Title: Fucosterol

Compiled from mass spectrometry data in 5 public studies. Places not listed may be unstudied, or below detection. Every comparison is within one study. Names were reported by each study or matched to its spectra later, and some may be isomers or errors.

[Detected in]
- blood serum (Mus musculus) | 1 study
- cecum (Mus musculus with Escherichia coli) | 1 study
- cecum (Mus musculus) | 1 study
- cecal contents (Mus musculus) | 1 study
- leaf (Nicotiana tabacum) | 1 study
- leaf (Nicotiana tabacum with Cucumber mosaic virus) | 1 study
- feces (microbial community with Homo sapiens) | 1 study

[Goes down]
- M-CMV infection (vein clearing stage) vs uninfected control — leaves of Nicotiana tabacum (White Burley) plants — 4.3-fold (n=4)